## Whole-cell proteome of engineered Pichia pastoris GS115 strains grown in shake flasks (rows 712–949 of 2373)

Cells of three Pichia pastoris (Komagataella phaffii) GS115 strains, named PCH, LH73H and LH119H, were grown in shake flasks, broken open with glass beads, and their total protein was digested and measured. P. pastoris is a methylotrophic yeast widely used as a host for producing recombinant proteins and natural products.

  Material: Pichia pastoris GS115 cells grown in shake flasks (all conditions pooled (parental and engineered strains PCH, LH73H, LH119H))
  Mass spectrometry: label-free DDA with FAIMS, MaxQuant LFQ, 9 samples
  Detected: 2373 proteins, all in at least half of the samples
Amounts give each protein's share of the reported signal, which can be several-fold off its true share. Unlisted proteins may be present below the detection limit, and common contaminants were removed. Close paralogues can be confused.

Symbol	Protein	Amount (%)	Seen in
PAS_chr1-4_0315	NAD-dependent protein deacetylase	0.019	9/9
PAS_chr2-1_0556	Essential component of the Arp2/3 complex	0.019	9/9
PAS_chr4_0336	Putative dihydrokaempferol 4-reductase	0.019	9/9
PAS_chr3_0948	eIF3h C-terminal domain-containing protein	0.019	9/9
PAS_chr2-1_0024	MoCF_biosynth domain-containing protein	0.019	9/9
PAS_chr3_0548	F-actin-capping protein subunit beta	0.019	9/9
PAS_chr2-2_0463	MSP domain-containing protein	0.019	9/9
PAS_chr2-1_0060	Hydroperoxide and superoxide-radical responsive glutathione-dependent oxidoreductase	0.019	9/9
PAS_chr3_0261	Rho_N domain-containing protein	0.019	9/9
PAS_chr4_0429	E2 ubiquitin-conjugating enzyme	0.019	9/9
PAS_chr1-4_0002	Altered inheritance rate of mitochondria protein 29	0.019	9/9
PAS_chr3_0097	Nuclear protein that binds to RNA and to Mex67p, required for export of poly(A)+ mRNA from the nucle	0.018	9/9
PAS_chr2-1_0716	5-aminolevulinate synthase	0.018	9/9
PAS_chr1-4_0496	Glutathione synthetase	0.018	9/9
PAS_chr2-1_0892	Ubiquitin domain-containing protein DSK2	0.018	9/9
PAS_chr1-3_0024	Succinate-semialdehyde dehydrogenase	0.018	9/9
PAS_chr2-2_0488	HMG box domain-containing protein	0.018	9/9
PAS_chr3_1234	Survival factor 1	0.018	9/9
PAS_chr2-1_0341	DUF3844 domain-containing protein	0.018	9/9
PAS_chr3_0976	NAD(P)H-hydrate epimerase	0.018	9/9
PAS_chr1-4_0604	C-3 sterol dehydrogenase	0.018	9/9
PAS_chr3_0568	DNA-directed RNA polymerase subunit	0.018	9/9
PAS_chr1-1_0315	Protein that inhibits ATP hydrolysis by the F1F0-ATP synthase	0.018	9/9
PAS_chr2-2_0215	3--&gt5 exonuclease and endonuclease with a possible role in apoptosis	0.018	9/9
PAS_chr2-1_0539	Uncharacterized protein	0.018	9/9
PAS_chr1-1_0105	MAP kinase kinase that plays a pivotal role in the osmosensing signal-transduction pathway	0.018	9/9
PAS_chr4_0798	Coatomer subunit beta	0.018	9/9
PAS_chr3_0906	Mitochondrial peroxiredoxin (1-Cys Prx) with thioredoxin peroxidase activity	0.017	9/9
PAS_chr2-1_0359	Subunit of mitochondrial NADH:ubiquinone oxidoreductase (Complex I)	0.017	9/9
PAS_chr2-1_0741	Eukaryotic translation initiation factor 4C	0.017	9/9
PAS_chr2-2_0070	Nit protein	0.017	9/9
PAS_chr1-4_0390	Choline kinase, catalyzing the first step in phosphatidylcholine synthesis via the CDP-choline	0.017	9/9
PAS_chr1-1_0035	Coatomer subunit delta	0.017	9/9
PAS_chr2-1_0158	Anthranilate synthase	0.017	9/9
PAS_chr1-4_0167	Uncharacterized protein	0.017	7/9
PAS_chr2-1_0159	UBX (Ubiquitin regulatory X) domain-containing protein that regulates Glc7p phosphatase activity and	0.017	9/9
PAS_chr1-4_0248	Mitochondrial import inner membrane translocase subunit TIM23	0.017	9/9
PAS_chr1-3_0244	Histidine--tRNA ligase	0.017	9/9
PAS_chr4_0445	S-adenosyl-L-methionine-dependent tRNA: m5C-methyltransferase	0.017	9/9
PAS_chr1-3_0217	Protein involved in assembly of mitochondrial respiratory complexes	0.017	9/9
PAS_chr4_0475	RuvB-like helicase	0.017	9/9
PAS_chr1-3_0045	Essential RNA-binding G protein effector of mating response pathway	0.017	9/9
PAS_chr4_0128	Member of the imitation-switch (ISWI) class of ATP-dependent chromatin remodeling complexes	0.017	9/9
PAS_chr3_0943	Coproporphyrinogen oxidase	0.017	9/9
PAS_c034_0039	Peptidyl-prolyl isomerase	0.017	9/9
PAS_chr2-1_0661	1,3-beta-D-glucan-UDP glucosyltransferase	0.017	9/9
PAS_chr3_0104	Subunit of mitochondrial NADH:ubiquinone oxidoreductase (Complex I)	0.017	9/9
PAS_chr4_0727	Polypeptide release factor involved in translation termination	0.017	9/9
PAS_chr4_0465	Sphingolipid C9-methyltransferase	0.017	9/9
PAS_chr2-1_0333	Zeta-crystallin homolog, found in the cytoplasm and nucleus	0.017	9/9
PAS_chr4_0879	Transmembrane actin-binding protein involved in membrane cytoskeleton assembly and cell polarization	0.017	9/9
PAS_chr4_0300	One of six ATPases of the 19S regulatory particle of the 26S proteasome	0.017	9/9
PAS_chr1-4_0659	Thioredoxin domain-containing protein	0.017	7/9
PAS_chr3_0245	Component of the Sin3p-Rpd3p histone deacetylase complex	0.017	9/9
PAS_chr1-4_0551	Formylglycinamide ribonucleotide amidotransferase	0.017	9/9
PAS_chr2-1_0221	Nicotinate phosphoribosyltransferase	0.016	9/9
PAS_chr1-3_0013	Isochorismatase domain-containing protein	0.016	9/9
PAS_chr1-4_0418	Phosphoinositide PI4,5P(2) binding protein, forms a complex with Slm2p	0.016	9/9
PAS_chr2-1_0338	Mitochondrial 18 kDa protein	0.016	9/9
PAS_chr1-1_0337	Ribosomal protein L37	0.016	9/9
PAS_chr4_0255	V-type proton ATPase subunit G	0.016	9/9
PAS_chr1-4_0611	Peptide hydrolase	0.016	9/9
PAS_chr4_0505	Prohibitin	0.016	9/9
PAS_chr2-1_0042	Hsp70 nucleotide exchange factor FES1	0.016	9/9
PAS_chr2-1_0591	Coronin	0.016	9/9
PAS_chr2-2_0428	Uncharacterized protein	0.016	9/9
PAS_chr4_0996	Flavin mononucleotide kinase 1	0.016	9/9
PAS_chr1-4_0529	FACT complex subunit	0.016	9/9
PAS_chr4_0950	Protein kinase domain-containing protein	0.016	9/9
URA6	Uridylate kinase	0.016	9/9
PAS_chr1-4_0181	Nicotinamide-nucleotide adenylyltransferase	0.016	9/9
PAS_chr2-2_0035	NADH dehydrogenase [ubiquinone] 1 alpha subcomplex subunit 13	0.016	9/9
PAS_chr2-1_0651	Key endocytic protein involved in a network of interactions with other endocytic proteins	0.016	9/9
PAS_chr3_0748	Proteasome endopeptidase complex	0.016	9/9
PAS_chr2-1_0714	SUMO-conjugating enzyme involved in the Smt3p conjugation pathway	0.016	9/9
PAS_chr1-1_0160	Protein disulfide isomerase, multifunctional protein resident in the endoplasmic reticulum lumen	0.016	9/9
PAS_chr1-4_0207	Hydroperoxide and superoxide-radical responsive glutathione-dependent oxidoreductase	0.016	9/9
PAS_chr2-1_0038	Endoplasmic reticulum transmembrane protein	0.016	5/9
PAS_chr2-1_0392	Protein with similarity to the p27 subunit of mammalian proteasome modulator	0.016	8/9
PAS_chr3_0655	Phosphatidylinositol/phosphatidylcholine transfer protein	0.016	9/9
PAS_chr3_0915	Nicotinate-nucleotide pyrophosphorylase [carboxylating]	0.016	9/9
PAS_chr4_0590	Peptide N-acetyl-beta-D-glucosaminyl asparaginase amidase A N-terminal domain-containing protein	0.016	9/9
PRT1	Eukaryotic translation initiation factor 3 subunit B	0.016	9/9
PAS_chr2-1_0608	Activating gamma subunit of the AMP-activated Snf1p kinase complex	0.016	9/9
PAS_chr4_0846	Component of the septin ring of the mother-bud neck that is required for cytokinesis	0.016	9/9
PAS_chr4_0432	Integral membrane component of endoplasmic reticulum-derived COPII-coated vesicles	0.016	9/9
PAS_chr4_0470	Methylmalonate-semialdehyde dehydrogenase (CoA acylating)	0.015	9/9
PAS_chr2-2_0313	Mitochondrial rhodanese-like protein	0.015	9/9
PAS_chr1-4_0109	Protein involved in iron metabolism in mitochondria	0.015	9/9
PAS_chr2-1_0110	Fructose-2,6-bisphosphatase, required for glucose metabolism	0.015	9/9
PAS_chr4_0137	Putative tubulin tyrosine ligase associated with P-bodies	0.015	9/9
PAS_chr3_0907	Subunit of mitochondrial NADH:ubiquinone oxidoreductase (Complex I)	0.015	9/9
PAS_chr1-1_0282	Ribonucleoside-diphosphate reductase	0.015	9/9
PAS_chr1-3_0070	Pyrophosphate phospho-hydrolase	0.015	9/9
PAS_chr4_0952	RRM domain-containing protein	0.015	9/9
PAS_chr4_0302	DNA-directed RNA polymerase subunit	0.015	9/9
PAS_chr2-2_0279	Uricase	0.015	9/9
PAS_chr2-2_0093	Metal-dependent protein hydrolase	0.015	9/9
PAS_chr1-4_0688	37S ribosomal protein S35, mitochondrial	0.015	9/9
PAS_chr4_0853	HMG box domain-containing protein	0.015	9/9
PAS_chr3_0317	FPP:FPP farnesyltransferase	0.015	9/9
PAS_chr2-1_0315	Omega class glutathione transferase	0.015	9/9
PAS_chr1-4_0355	Subunit of cleavage factor I	0.015	9/9
PAS_chr1-1_0111	Protein involved in negative regulation of transcription of iron regulon	0.015	9/9
PAS_chr2-1_0096	Essential iron-sulfur protein required for ribosome biogenesis and translation initiation	0.015	9/9
PAS_chr2-2_0210	Protein transport protein Sec61 subunit beta	0.015	9/9
PAS_chr2-2_0100	GTPase component of U5 snRNP involved in mRNA splicing via spliceosome	0.015	9/9
PAS_c131_0017	Trehalose-6-phosphate synthase	0.015	9/9
PAS_chr2-1_0121	Phosphoribosyl-glycinamide transformylase, catalyzes a step in the de novo purine nucleotide biosy	0.015	9/9
PAS_chr1-1_0104	Uncharacterized protein	0.015	9/9
PAS_chr3_0053	C-4 methyl sterol oxidase, catalyzes the first of three steps required to remove two C-4 methyl grou	0.015	9/9
AIM9	Altered inheritance of mitochondria protein 9, mitochondrial	0.015	9/9
PAS_chr2-1_0501	Plasma membrane protein that may be involved in osmotolerance	0.015	9/9
PAS_chr4_0561	Mitochondrial import inner membrane translocase subunit	0.015	9/9
PAS_chr4_0297	Golgi-localized protein with homology to gamma-adaptin	0.015	9/9
PAS_chr1-4_0107	Membrane bound guanine nucleotide exchange factor (GEF or GDP-release factor)	0.015	9/9
PAS_chr1-4_0123	Sugar phosphate phosphatase	0.015	9/9
PAS_chr3_0925	Clu domain-containing protein	0.015	9/9
PAS_chr4_0913	aspartyl aminopeptidase	0.015	9/9
PAS_chr4_0994	CTP synthase	0.015	9/9
PAS_chr3_0596	40S ribosomal protein S21	0.014	9/9
PAS_chr3_0653	Type I transmembrane sorting receptor for multiple vacuolar hydrolases	0.014	9/9
PAS_chr3_0674	D-lactate dehydrogenase, located in the mitochondrial matrix	0.014	9/9
PAS_chr4_0648	Spermine synthase, required for the biosynthesis of spermine	0.014	9/9
PAS_chr3_0143	Secretory vesicle-associated Rab GTPase essential for exocytosis	0.014	9/9
PAS_chr3_0623	Ornithine transcarbamylase	0.014	9/9
PAS_chr3_0743	Nit protein, one of two proteins in S. cerevisiae with similarity to the Nit domain	0.014	9/9
PAS_chr4_0593	Glyoxylate reductase	0.014	9/9
PAS_chr2-1_0688	RuvB-like helicase	0.014	9/9
PAS_chr3_1109	Protein that localizes to the nucleus and is involved in transcription regulation	0.014	9/9
PAS_chr2-1_0311	NAD-specific glutamate dehydrogenase	0.014	9/9
PAS_chr1-4_0212	tRNA:pseudouridine synthase, introduces pseudouridines at positions 26-28, 34-36, 65, and 67 of tRNA	0.014	9/9
PAS_chr2-1_0192	Meiotic sister chromatid recombination protein 1	0.014	9/9
PAS_chr2-1_0072	Acyl-CoA desaturase	0.014	6/9
PAS_chr1-4_0278	Member of the oxysterol binding protein family, which includes seven yeast homologs	0.014	9/9
PAS_chr1-1_0174	Lon protease homolog 2, peroxisomal	0.014	9/9
PAS_chr1-4_0692	ABC1 domain-containing protein	0.014	9/9
PAS_chr2-2_0293	Cytochrome c heme lyase	0.014	9/9
PAS_chr4_0602	Autophagy-related protein 37	0.014	9/9
PAS_chr2-2_0385	Essential nucleoporin	0.014	9/9
PAS_chr3_0895	Mitogen-activated protein kinase	0.014	9/9
PAS_chr2-2_0227	V-type proton ATPase subunit	0.014	9/9
PAS_chr2-1_0183	Acyl-protein thioesterase 1	0.014	9/9
PAS_chr1-1_0066	Putative X-Pro aminopeptidase	0.014	9/9
PAS_chr1-1_0339	PSP1 C-terminal domain-containing protein	0.014	9/9
PAS_chr3_0958	L51_S25_CI-B8 domain-containing protein	0.014	9/9
PAS_chr1-4_0514	Cysteinyl-tRNA synthetase	0.014	9/9
PAS_chr1-1_0236	Protein component of the large (60S) ribosomal subunit, nearly identical to Rpl9Ap	0.014	8/9
PAS_chr4_0990	V-type proton ATPase subunit H	0.014	9/9
PAS_chr2-1_0656	26S proteasome regulatory subunit RPN2	0.014	9/9
PAS_chr1-3_0179	Cap-associated protein CAF20	0.014	9/9
PAS_chr2-1_0593	Dihydroorotase	0.014	9/9
PAS_chr2-1_0016	2-deoxyglucose-6-phosphate phosphatase, similar to Dog2p, member of a family of low molecular weight	0.014	9/9
PAS_chr1-4_0556	Replication factor C	0.014	9/9
PAS_chr2-1_0855	Non-specific serine/threonine protein kinase	0.014	9/9
PAS_chr2-1_0188	Proteasome endopeptidase complex	0.013	9/9
PAS_chr3_0761	Carnitine acetyltransferase	0.013	9/9
PAS_chr3_0119	Cystathionine beta-lyase	0.013	9/9
PAS_chr3_0342	Vesicular-fusion protein SEC18	0.013	9/9
PAS_chr4_0513	Subunit of the cytosolic chaperonin Cct ring complex	0.013	9/9
PAS_chr3_0264	Ferrochelatase	0.013	9/9
PAS_chr1-4_0432	Guanine nucleotide exchange factor for ADP ribosylation factors (ARFs)	0.013	9/9
PAS_chr4_0899	GTP-binding protein	0.013	9/9
PAS_chr1-1_0373	Subunit of the N-terminal acetyltransferase NatA (Nat1p, Ard1p, Nat5p)	0.013	9/9
PAS_chr4_0981	Pyridox_oxase_2 domain-containing protein	0.013	9/9
PAS_chr4_0253	Ribosome-recycling factor, mitochondrial	0.013	9/9
PAS_chr2-1_0453	Cytoplasmic aldehyde dehydrogenase, involved in ethanol oxidation and beta-alanine biosynthesis	0.013	9/9
PAS_chr4_0165	GTPase, Ras-like GTP binding protein involved in the secretory pathway	0.013	9/9
PAS_chr1-4_0170	NADH dehydrogenase [ubiquinone] 1 alpha subcomplex assembly factor 3	0.013	7/9
TIF6	Eukaryotic translation initiation factor 6	0.013	9/9
PAS_chr4_0289	Topoisomerase I damage affected protein 2	0.013	7/9
PAS_chr1-1_0224	Nuclear pore protein that is part of the evolutionarily conserved Nup84p complex	0.013	9/9
PAS_chr1-4_0185	Actin-related protein 2/3 complex subunit 4	0.013	9/9
PAS_chr3_1025	Glycylpeptide N-tetradecanoyltransferase	0.013	9/9
PAS_chr3_0280	Uncharacterized protein	0.013	9/9
PAS_chr1-4_0162	GTPase, similar to Ypt51p and Ypt53p and to mammalian rab5	0.013	9/9
PAS_chr2-1_0890	Large ribosomal subunit protein uL4m	0.013	9/9
BNA1	3-hydroxyanthranilate 3,4-dioxygenase	0.013	9/9
PAS_chr1-3_0063	Molecular chaperone of the endoplasmic reticulum lumen	0.013	9/9
PAS_chr1-4_0219	One of two S. cerevisiae homologs (Sds23p and Sds24p) of the Schizosaccharomyces pombe Sds23 protein	0.013	9/9
PAS_chr4_0013	Beta-glucosidase	0.013	9/9
PAS_chr1-4_0667	SEC7 domain-containing protein	0.013	9/9
PAS_chr4_0823	Polyamine oxidase, converts spermine to spermidine	0.013	9/9
PAS_chr3_0865	Protein with a potential role in actin cytoskeletal organization	0.013	9/9
PAS_chr3_1041	Ribonucloprotein	0.013	5/9
PAS_chr2-1_0787	Ferro-O2-oxidoreductase	0.013	8/9
PAS_FragB_0034	NAD(P)-bd_dom domain-containing protein	0.013	9/9
PAS_chr2-1_0840	GTP-binding protein RHO3	0.013	7/9
PAS_chr4_0448	Lsm (Like Sm) protein	0.013	9/9
PAS_chr4_0519	Protein HGH1 homolog	0.013	9/9
PAS_chr3_0676	UDP-N-acetylglucosamine pyrophosphorylase	0.013	9/9
PAS_chr4_0999	Uncharacterized protein	0.013	9/9
PAS_chr2-1_0250	DUF2433 domain-containing protein	0.013	9/9
PAS_chr4_0568	Palmitoylated, plasma membrane-bound casein kinase I isoform	0.013	9/9
PAS_chr3_1001	General repressor of transcription, forms complex with Cyc8p	0.013	9/9
PAS_chr4_0998	Letm1 RBD domain-containing protein	0.013	9/9
PAS_chr2-1_0362	40S ribosomal protein S26	0.012	5/9
PAS_chr1-4_0648	Sorting and Assembly Machinery complex	0.012	9/9
PAS_c121_0005	Uncharacterized protein	0.012	9/9
CHO2	Phosphatidylethanolamine N-methyltransferase	0.012	9/9
PAS_chr2-2_0170	37S ribosomal protein S25, mitochondrial	0.012	9/9
PAS_chr3_0692	Epimerase domain-containing protein	0.012	9/9
ADK2	GTP:AMP phosphotransferase, mitochondrial	0.012	9/9
PAS_chr4_0294	Anthranilate phosphoribosyl transferase of the tryptophan biosynthetic pathway	0.012	9/9
PAS_chr1-4_0641	Actin-interacting protein	0.012	9/9
PAS_chr4_0947	Uncharacterized protein	0.012	9/9
PAS_chr3_0238	Actin-related protein 2/3 complex subunit 3	0.012	9/9
PAS_chr1-1_0194	Peptide hydrolase	0.012	9/9
PAS_chr4_0880	Translation initiation factor eIF1	0.012	9/9
PAS_chr4_0600	Protein transport protein SEC23	0.012	9/9
UTR4	Enolase-phosphatase E1	0.012	9/9
PAS_chr4_0755	Mitochondrial acidic protein MAM33	0.012	8/9
PAS_chr2-2_0033	Phosphorelay intermediate protein	0.012	9/9
PAS_chr4_0225	Coatomer subunit gamma	0.012	9/9
PAS_chr1-3_0160	Selenoprotein O	0.012	9/9
PAS_chr4_0198	C-8 sterol isomerase	0.012	6/9
PAS_chr2-1_0547	3(2),5-bisphosphate nucleotidase	0.012	9/9
PAS_chr4_0506	Proteasome endopeptidase complex	0.012	9/9
PAS_chr3_1132	Kynurenine aminotransferase, catalyzes formation of kynurenic acid from kynurenine	0.012	9/9
GET1	Golgi to ER traffic protein 1	0.012	9/9
PAS_chr2-1_0833	Prefoldin subunit 2	0.012	9/9
PAS_chr1-4_0010	AP complex subunit beta	0.012	9/9
PAS_chr4_0609	Protein that forms a complex with Pbp1p	0.012	9/9
HAM1	Inosine triphosphate pyrophosphatase	0.012	9/9
PAS_chr2-2_0164	CAAX prenyl protease	0.012	9/9
PAS_chr1-1_0277	6-phosphogluconolactonase-like protein	0.012	9/9
PAS_chr3_0065	RNA binding protein with preference for single stranded tracts of Us involved in synthesis of both	0.012	9/9
PAS_chr4_0986	PPM-type phosphatase domain-containing protein	0.012	9/9
PAS_chr1-4_0244	Epsin-like protein involved in endocytosis and actin patch assembly	0.012	9/9
PAS_chr3_1197	Orotate phosphoribosyltransferase	0.012	9/9
PAS_chr4_0681	GTPase-activating protein (RhoGAP) for Rho3p and Rho4p	0.012	9/9
PAS_chr3_1021	D-lactate dehydrogenase, oxidizes D-lactate to pyruvate, transcription is heme-dependent	0.012	9/9
PAS_chr1-4_0059	RNA-binding protein that interacts with the C-terminal domain of the RNA polymerase II large subunit	0.012	9/9
PAS_chr1-1_0062	GTP cyclohydrolase 1	0.012	9/9
PAS_chr4_0266	Similar to 6-phosphofructo-2-kinase/fructose-2,6-bisphosphatase enzymes	0.012	9/9
PAS_chr4_0196	Folylpolyglutamate synthase	0.012	9/9
PAS_chr3_0106	Profilin	0.012	9/9
PAS_chr1-4_0208	RNA helicase in the DEAH-box family involved in the second catalytic step of splicing, exhibits ATP	0.011	5/9